sec61b (Protein transport protein Sec61 subunit beta), Danio rerio

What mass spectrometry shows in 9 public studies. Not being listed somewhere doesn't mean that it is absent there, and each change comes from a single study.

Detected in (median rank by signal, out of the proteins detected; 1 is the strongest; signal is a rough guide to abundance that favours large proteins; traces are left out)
* liver — no. 280 of 5200 (1 study)
* endothelial cells — no. 350 of 2000 (1 study)
* larva — no. 360 of 1300 (1 study)
* embryo — no. 620 of 2700 (2 studies, 470 to 780)
* PAC2 cells — no. 980 of 6400 (1 study)
* larval trunk — no. 940 of 5700 (1 study)
* sperm — no. 2400 of 4700 (1 study)
* atrium — no. 2700 of 5300 (1 study)
* ventricle — no. 3100 of 5000 (1 study)